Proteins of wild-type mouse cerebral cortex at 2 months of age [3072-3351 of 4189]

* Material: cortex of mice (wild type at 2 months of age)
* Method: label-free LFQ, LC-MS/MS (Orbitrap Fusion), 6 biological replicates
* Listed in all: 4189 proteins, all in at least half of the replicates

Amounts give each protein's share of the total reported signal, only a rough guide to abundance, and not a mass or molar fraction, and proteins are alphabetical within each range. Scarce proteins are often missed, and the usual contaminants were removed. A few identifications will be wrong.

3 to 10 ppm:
2410002F23Rik (RIKEN cDNA 2410002F23 gene); Abcg2 (Broad substrate specificity ATP-binding cassette transporter ABCG2); Abhd17b (Alpha/beta hydrolase domain-containing protein 17B); Adam10 (Disintegrin and metalloproteinase domain-containing protein 10); Adcyap1r1 (Pituitary adenylate cyclase-activating polypeptide type I receptor); Aimp2 (Aminoacyl tRNA synthase complex-interacting multifunctional protein 2); Akap10 (A-kinase anchor protein 10, mitochondrial); Akt1s1 (Proline-rich AKT1 substrate 1); Amer2 (APC membrane recruitment protein 2); Ankib1 (Ankyrin repeat and IBR domain-containing protein 1); Ap3m1 (AP-3 complex subunit mu-1); Ap3s2 (AP-3 complex subunit sigma-2); Apip (Methylthioribulose-1-phosphate dehydratase); Apoa4 (Apolipoprotein A-IV).
Arfip1 (Arfaptin-1); Arhgap21 (Rho GTPase-activating protein 21); Arhgap31 (Rho GTPase-activating protein 31); Arhgap39 (Rho GTPase-activating protein 39); Arhgef11 (Rho guanine nucleotide exchange factor 11); Arpc1b (Actin-related protein 2/3 complex subunit 1B); Arpp19 (cAMP-regulated phosphoprotein 19); Atxn2 (Ataxin-2); B2m (Beta-2-microglobulin); Babam1 (BRISC and BRCA1-A complex member 1); Bax (Apoptosis regulator BAX); Bltp2 (Bridge-like lipid transfer protein family member 2); Bpnt2 (Golgi-resident adenosine 3',5'-bisphosphate 3'-phosphatase); Bri3bp (BRI3-binding protein).
Btf3 (Transcription factor BTF3); Cad (Multifunctional protein CAD); Capn1 (Calpain-1 catalytic subunit); Cc2d1a (Coiled-coil and C2 domain-containing protein 1A); Ccar1 (Cell division cycle and apoptosis regulator protein 1); Ccdc127 (Coiled-coil domain-containing protein 127); Ccdc73 (Coiled-coil domain-containing protein 73); Ccdc88a (Girdin); Ccz1 (Vacuolar fusion protein CCZ1 homolog); Cdc5l (Cell division cycle 5-like protein); Cdh11 (Cadherin-11); Cdk14 (Cyclin-dependent kinase 14); Cdk16 (Cyclin-dependent kinase 16); Ces1c (Carboxylesterase 1C).
Cetn2 (Centrin-2); Cfap36 (Cilia- and flagella-associated protein 36); Cftr (Cystic fibrosis transmembrane conductance regulator); Chkb (Choline/ethanolamine kinase); Chn1 (N-chimaerin); Cisd2 (CDGSH iron-sulfur domain-containing protein 2); Clcn4 (H(+)/Cl(-) exchange transporter 4); Clmn (Calmin); Clpb (Mitochondrial disaggregase); Cluh (Clustered mitochondria protein homolog); Cmc1 (COX assembly mitochondrial protein homolog); Cnot9 (CCR4-NOT transcription complex subunit 9); Coasy (Bifunctional coenzyme A synthase); Col6a1 (Collagen alpha-1(VI) chain).
Comtd1 (Catechol O-methyltransferase domain-containing protein 1); Cpne2 (Copine-2); Cpsf7 (Cleavage and polyadenylation specificity factor subunit 7); Csnk1e (Casein kinase I isoform epsilon); Ctnna3 (Catenin alpha-3); Cx3cl1 (Fractalkine); Cxadr (Coxsackievirus and adenovirus receptor homolog); Cyth1 (Cytohesin-1); Daam2 (Disheveled-associated activator of morphogenesis 2); Dap3 (Small ribosomal subunit protein mS29); Ddhd2 (Triacylglycerol hydrolase DDHD2); Ddx23 (Probable ATP-dependent RNA helicase DDX23); Ddx46 (Probable ATP-dependent RNA helicase DDX46); Dennd10 (DENN domain-containing protein 10).
Dgkq (Diacylglycerol kinase theta); Dhx38 (Pre-mRNA-splicing factor ATP-dependent RNA helicase PRP16); Diaph2 (Protein diaphanous homolog 2); Dnah3 (Dynein axonemal heavy chain 3); Dnajb2 (DnaJ homolog subfamily B member 2); Dnajc8 (DnaJ homolog subfamily C member 8); Doc2a (Double C2-like domain-containing protein alpha); Dr1 (Protein Dr1); Dusp15 (Dual specificity protein phosphatase 15); Edc4 (Enhancer of mRNA-decapping protein 4); Efl1 (Elongation factor-like GTPase 1); Ehbp1 (EH domain-binding protein 1); Eif2b1 (Translation initiation factor eIF2B subunit alpha); Eif2b2 (Translation initiation factor eIF2B subunit beta).
Eif2b3 (Translation initiation factor eIF2B subunit gamma); Eif6 (Eukaryotic translation initiation factor 6); Elp2 (Elongator complex protein 2); Emc8 (ER membrane protein complex subunit 8); Eps15 (Epidermal growth factor receptor substrate 15); Fam120c (Constitutive coactivator of PPAR-gamma-like protein 2); Fam171b (Protein FAM171B); Fmn2 (Formin-2); Fntb (Protein farnesyltransferase subunit beta); Frmd4a (FERM domain-containing protein 4A); Fxr2 (RNA-binding protein FXR2); Gabra3 (Gamma-aminobutyric acid receptor subunit alpha-3); Gba2 (Non-lysosomal glucosylceramidase); Gbe1 (1,4-alpha-glucan-branching enzyme).
Gcat (2-amino-3-ketobutyrate coenzyme A ligase, mitochondrial); Gfus (GDP-L-fucose synthase); Glb1 (Beta-galactosidase); Glyr1 (Cytokine-like nuclear factor N-PAC); Gm20521 (Bcl-2-like protein 2); Gm4950 (Proteasome subunit beta type); Gmds (GDP-mannose 4,6 dehydratase); Gmppa (Mannose-1-phosphate guanylyltransferase regulatory subunit alpha); Gng13 (Guanine nucleotide-binding protein G(I)/G(S)/G(O) subunit gamma-13); GOLGA7B (Golgin subfamily A member 7B); Gramd1b (Protein Aster-B); Hcfc1 (Host cell factor 1); Hdac6 (Protein deacetylase HDAC6); Herc4 (Probable E3 ubiquitin-protein ligase HERC4).
Higd1a (HIG1 domain family member 1A, mitochondrial); Hmgb3 (High mobility group protein B3); Ica1 (Islet cell autoantigen 1); Igbp1 (Immunoglobulin-binding protein 1); Iglon5 (IgLON family member 5); Ikbkb (Inhibitor of nuclear factor kappa-B kinase subunit beta); Ilk (Scaffold protein ILK); Iqsec3 (IQ motif and SEC7 domain-containing protein 3); Itgb8 (Integrin beta-8); Itsn2 (Intersectin-2); Kcnj4 (Inward rectifier potassium channel 4); Kctd1 (BTB/POZ domain-containing protein KCTD1); Kctd4 (BTB/POZ domain-containing protein KCTD4); Kdm1a (Lysine-specific histone demethylase 1A).
Kdsr (3-ketodihydrosphingosine reductase); Kiaa1671 (Uncharacterized protein KIAA1671); Kif4 (Chromosome-associated kinesin KIF4); Kif5a (Kinesin heavy chain isoform 5A); Lama5 (Laminin subunit alpha-5); Lhfpl4 (LHFPL tetraspan subfamily member 4 protein); Limd2 (LIM domain-containing protein 2); Lrrtm1 (Leucine-rich repeat transmembrane neuronal protein 1); Lrsam1 (E3 ubiquitin-protein ligase LRSAM1); Lsm12 (Protein LSM12); Lsm3 (U6 snRNA-associated Sm-like protein LSm3); Lyplal1 (Lysophospholipase-like protein 1); Lzic (Protein LZIC); Lztr1 (Leucine-zipper-like transcriptional regulator 1).
Maip1 (m-AAA protease-interacting protein 1, mitochondrial); Map3k5 (Mitogen-activated protein kinase kinase kinase 5); Mapk9 (Mitogen-activated protein kinase 9); Matk (Megakaryocyte-associated tyrosine-protein kinase); Mcat (Malonyl-CoA-acyl carrier protein transacylase, mitochondrial); Mesd (LRP chaperone MESD); Micos10 (MICOS complex subunit Mic10); Mms19 (MMS19 nucleotide excision repair protein homolog); Mrpl4 (Large ribosomal subunit protein uL4m); Mrpl45 (Large ribosomal subunit protein mL45); Mrps7 (Small ribosomal subunit protein uS7m); Mt3 (Metallothionein-3); Mtatp6 (ATP synthase F(0) complex subunit a); Mtrex (Exosome RNA helicase MTR4).
Mtx3 (Metaxin); Mycbp (c-Myc-binding protein); Naa10 (N-alpha-acetyltransferase 10); Naa25 (N-alpha-acetyltransferase 25, NatB auxiliary subunit); Nat14 (Probable N-acetyltransferase 14); Ncoa5 (Nuclear receptor coactivator 5); Ndufaf3 (NADH dehydrogenase [ubiquinone] 1 alpha subcomplex assembly factor 3); Ndufaf5 (Arginine-hydroxylase NDUFAF5, mitochondrial); Nherf2 (Na(+)/H(+) exchange regulatory cofactor NHE-RF2); Nid2 (Nidogen-2); Nudcd1 (NudC domain-containing protein 1); Numb (Protein numb homolog); Osbpl10 (Oxysterol-binding protein-related protein 10); Osbpl6 (Oxysterol-binding protein-related protein 6).
Osbpl9 (Oxysterol-binding protein-related protein 9); P2ry12 (P2Y purinoceptor 12); Pak5 (Serine/threonine-protein kinase PAK 5); Pcdh10 (OL-protocadherin isoform); Pcdh7 (Protocadherin 7); Pcsk1 (Neuroendocrine convertase 1); Pds5b (Sister chromatid cohesion protein PDS5 homolog B); Pex19 (Peroxisomal biogenesis factor 19); Pex5 (Peroxisomal targeting signal 1 receptor); Pgap1 (GPI inositol-deacylase); Pi4k2a (Phosphatidylinositol 4-kinase type 2-alpha); Plxnb2 (Plexin-B2); Plxnc1 (Plexin-C1); Pmm2 (Phosphomannomutase 2).
Pnma8b (PNMA family member 8B); Pnn (Pinin); Pon2 (Serum paraoxonase/arylesterase 2); Ppip5k1 (Inositol hexakisphosphate and diphosphoinositol-pentakisphosphate kinase 1); Ppp6r1 (Serine/threonine-protein phosphatase 6 regulatory subunit 1); Prkag1 (5'-AMP-activated protein kinase subunit gamma-1); Prrc1 (Protein PRRC1); Prrc2c (Protein PRRC2C); Psmf1 (Proteasome inhibitor PI31 subunit); Ptcd3 (Small ribosomal subunit protein mS39); Ptn (Pleiotrophin); Ptp4a1 (Protein tyrosine phosphatase type IVA 1); Ptpn1 (Tyrosine-protein phosphatase non-receptor type 1); QNG1 (Queuosine 5'-phosphate N-glycosylase/hydrolase).
R3hdm2 (R3H domain-containing protein 2); Rab22a (Ras-related protein Rab-22A); Rab27b (Ras-related protein Rab-27B); Rad23a (UV excision repair protein RAD23 homolog A); Rae1 (mRNA export factor); Ralgapa1 (Ral GTPase-activating protein subunit alpha-1); Rap2c (Ras-related protein Rap-2c); Rars2 (Probable arginine--tRNA ligase, mitochondrial); Rasgrp1 (RAS guanyl-releasing protein 1); Rcc1 (Regulator of chromosome condensation); Rcc2 (Protein RCC2); Reep1 (Receptor expression-enhancing protein 1); Rftn2 (Raftlin-2); Rlbp1 (Retinaldehyde-binding protein 1).
Rmnd1 (Required for meiotic nuclear division protein 1 homolog); Rnf7 (RING-box protein 2); Rtn4ip1 (NAD(P)H oxidoreductase RTN4IP1, mitochondrial); Rufy1 (RUN and FYVE domain-containing protein 1); S100a16 (Protein S100-A16); Sacs (Sacsin); Sbds (Ribosome maturation protein SBDS); Scn8a (Sodium channel protein type 8 subunit alpha); Sdhd (Succinate dehydrogenase [ubiquinone] cytochrome b small subunit, mitochondrial); Sec16a (Protein transport protein Sec16A); Sel1l (Protein sel-1 homolog 1); Selenom (Selenoprotein M); Sh2b1 (SH2B adapter protein 1); Sh2d5 (SH2 domain-containing protein 5).
Skic2 (Superkiller complex protein 2); Slc22a23 (Solute carrier family 22 member 23); Slc39a6 (Zinc transporter ZIP6); Slc7a8 (Large neutral amino acids transporter small subunit 2); Smarca2 (SWI/SNF-related matrix-associated actin-dependent regulator of chromatin subfamily A member 2); Smpd1 (Sphingomyelin phosphodiesterase); Snrnp40 (U5 small nuclear ribonucleoprotein 40 kDa protein); Snw1 (SNW domain-containing protein 1); Snx30 (Sorting nexin-30); Sorl1 (Sortilin-related receptor); Spcs2 (Signal peptidase complex subunit 2); Spg7 (Mitochondrial inner membrane m-AAA protease component paraplegin); Srp9 (Signal recognition particle 9 kDa protein); Srrm1 (Serine/arginine repetitive matrix protein 1).
Srsf11 (Serine and arginine-rich splicing factor 11); Srsf5 (Serine/arginine-rich splicing factor 5); Ssrp1 (FACT complex subunit SSRP1); Stambp (STAM-binding protein); Stk11 (Serine/threonine-protein kinase STK11); Stk38l (Serine/threonine-protein kinase 38-like); Stt3a (Dolichyl-diphosphooligosaccharide--protein glycosyltransferase subunit STT3A); Stx5 (Syntaxin-5); Tamm41 (Phosphatidate cytidylyltransferase, mitochondrial); Tbcc (Tubulin-specific chaperone C); Tgm2 (Protein-glutamine gamma-glutamyltransferase 2); Thtpa (Thiamine-triphosphatase); Timm23 (Mitochondrial import inner membrane translocase subunit Tim23); Tkfc (Triokinase/FMN cyclase).
Tmem121b (Transmembrane protein 121B); Tmem163 (Transmembrane protein 163); Tmem178b (Transmembrane protein 178B); Tmem38a (Trimeric intracellular cation channel type A); Tmem43 (Transmembrane protein 43); Tomm40l (Mitochondrial import receptor subunit TOM40B); Tpbg (Trophoblast glycoprotein); Trappc13 (Trafficking protein particle complex subunit 13); Tspan9 (Tetraspanin-9); Ttc19 (Tetratricopeptide repeat protein 19, mitochondrial); Ttpal (Alpha-tocopherol transfer protein-like); Tuba3a (Tubulin alpha-3 chain); Tusc3 (Dolichyl-diphosphooligosaccharide--protein glycosyltransferase subunit TUSC3); Ube3c (Ubiquitin-protein ligase E3C).
Umps (Uridine 5'-monophosphate synthase); Unc79 (Protein unc-79 homolog); Uqcc1 (Ubiquinol-cytochrome c reductase complex assembly factor 1); Usp10 (Ubiquitin carboxyl-terminal hydrolase 10); Vamp3 (Vesicle-associated membrane protein 3); Vkorc1l1 (Vitamin K epoxide reductase complex subunit 1-like protein 1); Vps36 (Vacuolar protein-sorting-associated protein 36); Wwox (WW domain-containing oxidoreductase); Ythdf1 (YTH domain-containing family protein 1); Ythdf3 (YTH domain-containing family protein 3); Zmpste24 (CAAX prenyl protease 1 homolog); Zwint (Outer kinetochore KNL1 complex subunit ZWINT); Zyg11b (Protein zyg-11 homolog B); Zyx (Zyxin).